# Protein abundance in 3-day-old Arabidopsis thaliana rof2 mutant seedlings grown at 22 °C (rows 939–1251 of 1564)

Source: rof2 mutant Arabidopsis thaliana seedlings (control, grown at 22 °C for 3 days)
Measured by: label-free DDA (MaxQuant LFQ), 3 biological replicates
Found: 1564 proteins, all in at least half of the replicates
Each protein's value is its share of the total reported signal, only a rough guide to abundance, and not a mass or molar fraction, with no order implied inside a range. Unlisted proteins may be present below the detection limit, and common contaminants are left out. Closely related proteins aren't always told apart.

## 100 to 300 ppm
Gene	Protein id	Name
ACC1	Q38970	Acetyl-CoA carboxylase 1
ADK2	Q9FK35	Adenylate kinase 3
AGAL3	Q8VXZ7	Alpha-galactosidase 3
AHASS1	Q93YZ7	Acetolactate synthase small subunit 1, chloroplastic
At1g01800	Q94K30	AT1G01800 protein
At1g33040	Q8LGC6	Nascent polypeptide-associated complex subunit alpha-like protein 5
At1g72550	Q9SGE9	Phenylalanine--tRNA ligase beta subunit, cytoplasmic
At2g20360	Q9SK66	NADH dehydrogenase [ubiquinone] 1 alpha subcomplex subunit 9, mitochondrial
At2g34040	O22957	Apoptosis inhibitory protein 5 (API5)
At2g35010	O64764	Thioredoxin O1, mitochondrial
At2g40290	Q9SIZ2	Eukaryotic translation initiation factor 2 subunit alpha homolog
At3g04600	Q9SR15	Tryptophan--tRNA ligase, cytoplasmic
At3g53040	Q9LF88	Late embryogenesis abundant protein At3g53040
At4g27450	Q93V62	AT4g27450/F27G19_50
At5g07830	Q9FF10	Heparanase-like protein 1
At5g08300	P68209	Succinate--CoA ligase [ADP-forming] subunit alpha-1, mitochondrial
At5g12110	Q84WM9	Elongation factor 1-beta 1
At5g46580	Q9LS25	Pentatricopeptide repeat-containing protein At5g46580, chloroplastic
At5g51010	Q9FI47	Rubredoxin-like superfamily protein
At5g52840	Q9FLX7	Probable NADH dehydrogenase [ubiquinone] 1 alpha subcomplex subunit 5, mitochondrial
BAG7	Q9LVA0	BAG family molecular chaperone regulator 7
BCAT3	Q9M401	Branched-chain-amino-acid aminotransferase 3, chloroplastic
BGAL10	Q9FN08	Beta-galactosidase 10
BPA1	Q9LFD5	Binding partner of ACD11 1
BXL2	Q94KD8	Probable beta-D-xylosidase 2
CAD4	P48523	Cinnamyl alcohol dehydrogenase 4
CITRX	Q9M7X9	Thioredoxin-like protein CITRX, chloroplastic
CLPR3	Q8L770	ATP-dependent Clp protease proteolytic subunit-related protein 3, chloroplastic
CLPT2	Q8GW78	ATP-dependent Clp protease ATP-binding subunit CLPT2, chloroplastic
CSY4	P20115	Citrate synthase 4, mitochondrial
DAPB1/DAPB2	O80574	4-hydroxy-tetrahydrodipicolinate reductase 1, chloroplastic
DRP2B	Q9LQ55	Dynamin-2B
ECHIA	Q6NL24	Probable enoyl-CoA hydratase 1, peroxisomal
EIF4A3	Q94A52	Eukaryotic initiation factor 4A-III homolog
ERD15	Q39096	Protein EARLY RESPONSIVE TO DEHYDRATION 15
ERF1-2	Q9LPV8	Eukaryotic peptide chain release factor subunit 1-2
F14P3.15	Q8W4A0	Eukaryotic translation initiation factor 3 subunit M
F22D16.19	Q9SRX5	F22D16.19 protein
F25A4.12	Q9SSG7	F25A4.12 protein
FLA9	Q9ZWA8	Fasciclin-like arabinogalactan protein 9
FOLD2	Q9LHH7	Bifunctional protein FolD 2
GPX1	P52032	Phospholipid hydroperoxide glutathione peroxidase 1, chloroplastic
GRXS15	Q8LBK6	Monothiol glutaredoxin-S15, mitochondrial
GSDA	Q94BU8	Guanosine deaminase
HHL1	Q8LDL0	Protein HHL1, chloroplastic
HISN4	Q9SZ30	Imidazole glycerol phosphate synthase hisHF, chloroplastic
HOP2	Q5XEP2	Hsp70-Hsp90 organizing protein 2
HP30-2	Q9FLT9	Chloroplastic import inner membrane translocase subunit HP30-2
HSP70-8	Q9SKY8	Heat shock 70 kDa protein 8
ILA	F4I893	Protein ILITYHIA
IPP2	Q42553	Isopentenyl-diphosphate Delta-isomerase II, chloroplastic
KPNB1	Q9FJD4	Importin subunit beta-1
LYSA1	Q949X7	Diaminopimelate decarboxylase 1, chloroplastic
MAH20.10	Q93VT6	Ribosomal RNA small subunit methyltransferase J
MEC18.18	Q9LHL7	Aha1 domain-containing protein
MFP1	Q9LW85	MAR-binding filament-like protein 1
MXC17.8	Q93W02	AT5g24690/MXC17_8
NTF2B	Q9C7F5	Nuclear transport factor 2B
OTC	O50039	Ornithine transcarbamylase, chloroplastic
PAP13	Q8S9M1	Probable plastid-lipid-associated protein 13, chloroplastic
PATL4	Q94C59	Patellin-4
PEX11E	Q84JW1	Peroxisomal membrane protein 11E
PGM1	O04499	2,3-bisphosphoglycerate-independent phosphoglycerate mutase 1
PPC1	Q9MAH0	Phosphoenolpyruvate carboxylase 1
PYG7	B9DHG0	Tetratricopeptide repeat domain-containing protein PYG7, chloroplastic
PYRB	P49077	Aspartate carbamoyltransferase, chloroplastic
RD2	Q9SIJ8	Adenine nucleotide alpha hydrolases-like superfamily protein
RIQ1	Q9SD79	Wiskott-aldrich syndrome family protein, putative (DUF1118)
RPN8A/RPN8B	O24412	26S proteasome non-ATPase regulatory subunit 7 homolog A
SAL1	Q42546	3'(2'),5'-bisphosphate nucleotidase 1
SBP2	Q93WN0	Selenium-binding protein 2
SBT1.4	Q9LVJ1	Subtilisin-like protease SBT1.4
SHM3	Q94JQ3	Serine hydroxymethyltransferase 3, chloroplastic
SKL2	O82290	Probable inactive shikimate kinase like 2, chloroplastic
SKU5	Q9SU40	Monocopper oxidase-like protein SKU5
SYT1	Q9SKR2	Synaptotagmin-1
T6H22.14	Q9SGT3	Obg-like ATPase 1
T8P21.12	Q9SH90	Uncharacterized protein At2g37970
TL20.3	Q8H1Q1	Thylakoid lumenal protein TL20.3, chloroplastic
TMN9	Q9C5N2	Transmembrane 9 superfamily member 9
TSBTYPE2	Q9FFW8	tryptophan synthase
U2A'	P43333	U2 small nuclear ribonucleoprotein A'
UBC36	Q9FZ48	Ubiquitin-conjugating enzyme E2 36
UGT74F2	O22822	UDP-glycosyltransferase 74F2
UP3	Q9SIP1	Stress-response A/B barrel domain-containing protein UP3
UPP	Q9M336	Uracil phosphoribosyltransferase, chloroplastic
VHA-F	Q9ZQX4	V-type proton ATPase subunit F
VHA-G1	O82628	V-type proton ATPase subunit G1
VSR4/VSR3	Q56ZQ3	Vacuolar-sorting receptor 4
WHY1	Q9M9S3	Single-stranded DNA-binding protein WHY1, chloroplastic
WHY3	Q66GR6	Single-stranded DNA-binding protein WHY3, chloroplastic
XK2	Q949W8	Xylulose kinase 2
ZDS1	Q38893	Zeta-carotene desaturase, chloroplastic/chromoplastic

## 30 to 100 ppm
Symbol	Accession	Protein
ABCI7	Q9LQK7	Protein ABCI7, chloroplastic
ACLA-1	Q9SGY2	ATP-citrate synthase alpha chain protein 1
ACO2	Q94A28	Aconitate hydratase 2, mitochondrial
ADG2	P55229	Glucose-1-phosphate adenylyltransferase large subunit 1, chloroplastic
ALBA1	Q93VA8	Alba DNA/RNA-binding protein
ALDH10A8	Q9S795	Aminoaldehyde dehydrogenase ALDH10A8, chloroplastic
ALDH12A1	Q8VZC3	Delta-1-pyrroline-5-carboxylate dehydrogenase 12A1, mitochondrial
ALDH3F1	Q70E96	Aldehyde dehydrogenase family 3 member F1
APG	Q9LU14	GDSL esterase/lipase APG
APP1	F4JQH3	Aminopeptidase P1
At1g01080	Q8W592	At1g01080/T25K16_7
At1g02150	Q8LPS6	Pentatricopeptide repeat-containing protein At1g02150
At1g08110	Q8H0V3	Lactoylglutathione lyase
At1g14940	F4HXW5	Polyketide cyclase/dehydrase and lipid transport superfamily protein
At1g17220	Q9SHI1	Translation initiation factor IF-2, chloroplastic
At1g18070	Q8L835	Eukaryotic peptide chain release factor GTP-binding subunit
At1g18270	Q8VYC5	Ketose-bisphosphate aldolase class-II family protein
At1g27090	Q9LFX8	Glycine-rich protein
At1g28580	Q9FXJ2	GDSL esterase/lipase At1g28580
At1g29350	F4I1G1	RNA polymerase II degradation factor-like protein (DUF1296)
At1g29660	Q9C7N5	GDSL esterase/lipase At1g29660
At1g42960	Q9C7S3	Inner membrane localized protein
At1g48610	Q94AD1	Putative DNA-binding protein At1g48610
At1g50380	Q9SX53	Prolyl endopeptidase
At1g62020	Q94A40	Coatomer subunit alpha-1
At1g62640	P49243	Beta-ketoacyl-[acyl-carrier-protein] synthase III, chloroplastic
At1g63660	Q9CAD1	GMP synthase [glutamine-hydrolyzing]
At1g75280	P52577	Isoflavone reductase homolog P3
At1g78850	Q9ZVA4	EP1-like glycoprotein 3
At2g04690	Q9SJ90	Uncharacterized protein At2g04690
At2g19940	Q93Z70	Probable N-acetyl-gamma-glutamyl-phosphate reductase, chloroplastic
At2g21250	Q9SJV2	NAD(P)-linked oxidoreductase superfamily protein
At2g21530	Q8GWP4	At2g21530
At2g27680	Q9ZUX0	At2g27680/F15K20.22
At2g44310	O64866	Calcium-binding EF-hand family protein
At2g44790	O80517	Uclacyanin-2
At3g02730	Q9XFH8	Thioredoxin F1, chloroplastic
At3g23600	F4J447	Alpha/beta-Hydrolases superfamily protein
At3g26460	Q9LIM9	Major latex protein-like
At4g08520	Q8H1F4	Coatomer subunit zeta-3
At4g13780	Q9SVN5	Methionine--tRNA ligase, cytoplasmic
At4g17830	Q9C5C4	Acetylornithine deacetylase
At4g19880	Q8H121	Glutathione S-transferase family protein
At4g21020	Q9SUB2	Late embryogenesis abundant protein (LEA) family protein
At4g39680	O65655	SAP domain-containing protein
At5g08530	Q9FNN5	NADH dehydrogenase [ubiquinone] flavoprotein 1, mitochondrial
At5g13850	Q6ICZ8	Nascent polypeptide-associated complex subunit alpha-like protein 3
At5g16590	Q9FMD7	Probable inactive receptor kinase At5g16590
At5g19100	Q3E9C8	Eukaryotic aspartyl protease family protein
At5g19440	Q29Q34	At5g19440
At5g26710	O82462	Glutamate--tRNA ligase, cytoplasmic
At5g36230	Q93ZC2	ARM repeat superfamily protein
At5g63680	Q9FFP6	Pyruvate kinase
At5g66530	Q9FJY6	glucose-6-phosphate 1-epimerase
BCCP1	Q42533	Biotin carboxyl carrier protein of acetyl-CoA carboxylase 1, chloroplastic
BFRUCT4	Q39041	Acid beta-fructofuranosidase 4, vacuolar
BGAL4	Q9SCV8	Beta-galactosidase 4
BIP1	Q9LKR3	Heat shock 70 kDa protein BIP1
BOB1	Q9LV09	Protein BOBBER 1
BOU	Q93XM7	Mitochondrial carnitine/acylcarnitine carrier-like protein
BRR2A	Q9SYP1	DExH-box ATP-dependent RNA helicase DExH12
CAD1	Q9CAI3	Probable cinnamyl alcohol dehydrogenase 1
CAP1	O65902	Cyclase-associated protein 1
CARA	Q9LVW7	Carbamoyl phosphate synthase small chain, chloroplastic
CBR1	Q9ZNT1	NADH--cytochrome b5 reductase 1
CBSX1	O23193	CBS domain-containing protein CBSX1, chloroplastic
CCH	O82089	Copper transport protein CCH
CDSP32	Q9SGS4	Thioredoxin-like protein CDSP32, chloroplastic
CGR2	Q9M2Y6	Probable pectin methylesterase CGR2
CHC1	Q0WNJ6	Clathrin heavy chain 1
CHLI2	Q5XF33	Magnesium-chelatase subunit ChlI-2, chloroplastic
CJD1	Q93WG3	Protein CHLOROPLAST J-LIKE DOMAIN 1, chloroplastic
CLPP5	Q9S834	ATP-dependent Clp protease proteolytic subunit 5, chloroplastic
CP31B	Q9FGS0	RNA-binding protein CP31B, chloroplastic
CSY2	Q9LXS6	Citrate synthase 2, peroxisomal
CWINV1	Q43866	Beta-fructofuranosidase, insoluble isoenzyme CWINV1
CYP20-1	Q9SP02	Peptidyl-prolyl cis-trans isomerase CYP20-1
CYP38	Q9SSA5	Peptidyl-prolyl cis-trans isomerase CYP38, chloroplastic
CYP73A5	P92994	Trans-cinnamate 4-monooxygenase
CYTB5-D	Q9ZWT2	Cytochrome B5 isoform D
DAPF	Q9LFG2	Diaminopimelate epimerase, chloroplastic
DHAR2	Q9FRL8	Glutathione S-transferase DHAR2
DIT1	Q9LXV3	Dicarboxylate transporter 1, chloroplastic
DJ1B	Q9MAH3	Protein DJ-1 homolog B
ECR	Q9M2U2	Very-long-chain enoyl-CoA reductase
EDD1	Q8L785	Glycine--tRNA ligase, chloroplastic/mitochondrial 2
EMB2004	Q93ZV8	RNI-like superfamily protein
EMB3004	Q9SQT8	Bifunctional 3-dehydroquinate dehydratase/shikimate dehydrogenase, chloroplastic
ENODL2	Q9T076	Early nodulin-like protein 2
F24D7.19	Q9CAC8	At1g63610
F24G16.50	Q9M1Z6	Uncharacterized protein F24G16.50
F4F15.340	Q9SUY2	AT3g52230/F4F15_340
FAX3	Q9ZVH7	Protein FATTY ACID EXPORT 3, chloroplastic
FER4	Q9S756	Ferritin-4, chloroplastic
FES1A	Q84J81	Fes1A
FKBP12	Q8LGG0	Peptidyl-prolyl cis-trans isomerase FKBP12
FKBP15-1	Q38935	Peptidyl-prolyl cis-trans isomerase FKBP15-1
FNRL	Q9XI55	F9L1.8 protein
FSD3	Q9FMX0	Superoxide dismutase [Fe] 3, chloroplastic
FTSZ2-1	O82533	Cell division protein FtsZ homolog 2-1, chloroplastic
G6PD1	Q43727	Glucose-6-phosphate 1-dehydrogenase 1, chloroplastic
GAD2	Q42472	Glutamate decarboxylase 2
GAL1	Q9SEE5	Galactokinase
GAMMACAL1/GAMMACAL2	Q9FMV1	Gamma carbonic anhydrase-like 1, mitochondrial
GASA1	P46689	Gibberellin-regulated protein 1
GATA	Q9LI77	Glutamyl-tRNA(Gln) amidotransferase subunit A, chloroplastic/mitochondrial
GCP1	Q94B08	Germination-specific cysteine protease 1
GDH1	Q43314	Glutamate dehydrogenase 1
GDPDL3	Q9SZ11	Glycerophosphodiester phosphodiesterase GDPDL3
GEP	Q8VZF3	Probable glutamyl endopeptidase, chloroplastic
GH3.15	Q8GZ29	Indole-3-acetic acid-amido synthetase GH3.15
GRXS12	Q8LBS4	Monothiol glutaredoxin-S12, chloroplastic
GSTT1	Q9ZRT5	Glutathione S-transferase T1
GSTU17	Q9FUS8	Glutathione S-transferase U17
GSTU5	P46421	Glutathione S-transferase U5
GYRA	Q9CAF6	DNA gyrase subunit A, chloroplastic/mitochondrial
HACL	Q9LF46	2-hydroxyacyl-CoA lyase
HDT3	Q9LZR5	Histone deacetylase HDT3
HEME1	Q93ZB6	Uroporphyrinogen decarboxylase 1, chloroplastic
HOP1	Q9LNB6	Hsp70-Hsp90 organizing protein 1
HOP3	Q9STH1	Hsp70-Hsp90 organizing protein 3
IDH1/IDH3	Q8LFC0	Isocitrate dehydrogenase [NAD] regulatory subunit 1, mitochondrial
IRP5	Q9LP53	Alba DNA/RNA-binding protein
JAL35	O04309	Jacalin-related lectin 35
LACS7	Q8LKS5	Long chain acyl-CoA synthetase 7, peroxisomal
LAP2	Q944P7	Leucine aminopeptidase 2, chloroplastic
LEA7	Q96270	Late embryogenesis abundant protein 7
LEC	Q9LJR2	Lectin-like protein LEC
MAB16.20	F4K2Y3	Alpha/beta-Hydrolases superfamily protein
MAP1B	Q9FV52	Methionine aminopeptidase 1B, chloroplastic
MBD10	Q9XI36	Methyl-CpG-binding domain-containing protein 10
MBF1A	Q9SJI8	Multiprotein-bridging factor 1a
MDH2	P57106	Malate dehydrogenase 2, cytoplasmic
MENB	Q8GYN9	1,4-dihydroxy-2-naphthoyl-CoA synthase, peroxisomal
MIRO1	Q8RXF8	Mitochondrial Rho GTPase 1
MJC20.7	F4K000	Metal-dependent protein hydrolase
MLP1	Q39132	At1g14950/F10B6_18
MMT1	Q9LTB2	Methionine S-methyltransferase
MQD19.19	Q9FG81	Aluminum induced protein with YGL and LRDR motifs
MRF3	Q8W4Q4	MA3 DOMAIN-CONTAINING TRANSLATION REGULATORY FACTOR 3
MRH10.6	F4K7E0	Nuclear transport factor 2 (NTF2) family protein with RNA binding (RRM-RBD-RNP motifs) domain-containing protein
MTHFR2	O80585	Methylenetetrahydrofolate reductase (NADH) 2
MUF9.9	Q9FKK1	Protein transport protein Sec61 subunit beta
MUR1	P93031	GDP-mannose 4,6 dehydratase 2
NAD-ME2	Q8L7K9	NAD-dependent malic enzyme 2, mitochondrial
NAD9	Q95748	NADH dehydrogenase [ubiquinone] iron-sulfur protein 3
NAGK	Q9SCL7	Acetylglutamate kinase, chloroplastic
NAP1;1	Q9SZI2	Nucleosome assembly protein 1;1
NAP1;3	Q94K07	Nucleosome assembly protein 1;3
OEP161	Q9ZV24	Outer envelope pore protein 16-1, chloroplastic
OEP64	Q9LVH5	Outer envelope protein 64, chloroplastic
ORP3C	Q93Y40	Oxysterol-binding protein-related protein 3C
PAE7	Q940J8	Pectin acetylesterase 7
PAP4	Q9LU85	Probable plastid-lipid-associated protein 4, chloroplastic
PBC1	Q9XI05	Proteasome subunit beta type-3-A
PCNA2	Q9ZW35	Proliferating cell nuclear antigen 2
PDF1.1	P30224	Defensin-like protein 13
PDF1B	Q9FUZ2	Peptide deformylase 1B, chloroplastic/mitochondrial
PDIL2-3	O48773	Protein disulfide-isomerase 2-3
PDS	Q07356	15-cis-phytoene desaturase, chloroplastic/chromoplastic
PER2/PER1	Q67Z07	Peroxidase 2
PER3	O23044	Peroxidase 3
PFK7/PFK3/PFK6/…	Q9C5J7	ATP-dependent 6-phosphofructokinase 7
PGI1	Q8H103	Glucose-6-phosphate isomerase 1, chloroplastic
PGL3	Q84WW2	6-phosphogluconolactonase 3, chloroplastic
PHOT1	O48963	Phototropin-1
PICC	F4ISU2	Early endosome antigen
PMD2	Q9SHJ6	Peroxisomal and mitochondrial division factor 2
PMM	O80840	Phosphomannomutase
PNSL5	Q9ASS6	Photosynthetic NDH subunit of lumenal location 5, chloroplastic
PP2AA1	Q38845	Serine/threonine-protein phosphatase 2A 65 kDa regulatory subunit A alpha isoform
PPD5	P82715	PsbP domain-containing protein 5, chloroplastic
PSAT2	Q9SHP0	Phosphoserine aminotransferase 2, chloroplastic
PSB28	Q8W0Y8	Photosystem II reaction center PSB28 protein, chloroplastic
PTAC10	F4JF21	Protein PLASTID TRANSCRIPTIONALLY ACTIVE 10
PXG5	Q9CAB8	Probable peroxygenase 5
Q8LEB8	Q8LEB8	Quinone oxidoreductase-like protein
RAF1.2	Q9SR19	Rubisco accumulation factor 1.2, chloroplastic
RH38	Q93ZG7	DEAD-box ATP-dependent RNA helicase 38
RH6	Q94BV4	DEAD-box ATP-dependent RNA helicase 6
RPL10AB	P59230	Large ribosomal subunit protein uL1y
rpl20	P56794	Large ribosomal subunit protein bL20c
RPL35	Q8VZ55	Large ribosomal subunit protein bL35c
RPN9B	Q8GYA6	26S proteasome non-ATPase regulatory subunit 13 homolog B
rpoB	P50546	DNA-directed RNA polymerase subunit beta
rpoC2	P56764	DNA-directed RNA polymerase subunit beta''
RPP1C	Q8LEQ0	Large ribosomal subunit protein P1y
RPS31	O80439	Small ribosomal subunit protein bTHXc
RPS7B	Q9M885	Small ribosomal subunit protein eS7y
SDH2-1/SDH2-2	Q8LBZ7	Succinate dehydrogenase [ubiquinone] iron-sulfur subunit 1, mitochondrial
SHM2	Q94C74	Serine hydroxymethyltransferase 2, mitochondrial
SKP1A	Q39255	SKP1-like protein 1A
SLP1	Q93VP9	SPFH/Band 7/PHB domain-containing membrane-associated protein family
SQD1	O48917	UDP-sulfoquinovose synthase, chloroplastic
STR11	Q0WWT7	Rhodanese-like domain-containing protein 11, chloroplastic
STR9	O48529	Rhodanese-like domain-containing protein 9, chloroplastic
SUFE1	Q84W65	SufE-like protein 1, chloroplastic/mitochondrial
SUMO1	P55852	Small ubiquitin-related modifier 1
SYNC1	Q9SW96	Asparagine--tRNA ligase, cytoplasmic 1
T12C14_60	Q9LZQ4	Carbohydrate-binding-like fold
T20H2.2	Q9LNU5	T20H2.2 protein
T22K7_10	Q9M292	Nicalin
THI1	Q38814	Thiamine thiazole synthase, chloroplastic
TIF3D1	P56820	Eukaryotic translation initiation factor 3 subunit D
TIF3K1	Q9SZA3	Eukaryotic translation initiation factor 3 subunit K
TIM13	Q9XH48	Mitochondrial import inner membrane translocase subunit TIM13
TIM9	Q9XGX9	Mitochondrial import inner membrane translocase subunit TIM9
TOM9-2	Q9FNC9	Mitochondrial import receptor subunit TOM9-2
TRX5	Q39241	Thioredoxin H5
TSA1	Q42529	Tryptophan synthase alpha chain, chloroplastic
TUBB1	P12411	Tubulin beta-1 chain
TUBB6	P29514	Tubulin beta-6 chain
TUBB9	P29517	Tubulin beta-9 chain
UMK3	O04905	UMP-CMP kinase 3
UVR8	Q9FN03	Ultraviolet-B receptor UVR8
VAMP721/VAMP722	Q9ZTW3	Vesicle-associated membrane protein 721
VCS	Q9LTT8	Enhancer of mRNA-decapping protein 4
VHA-H	Q9LX65	V-type proton ATPase subunit H
WIN1	Q9M8M7	Acetylornithine aminotransferase, chloroplastic/mitochondrial
YCF54	Q9LVM3	Protein YCF54, chloroplastic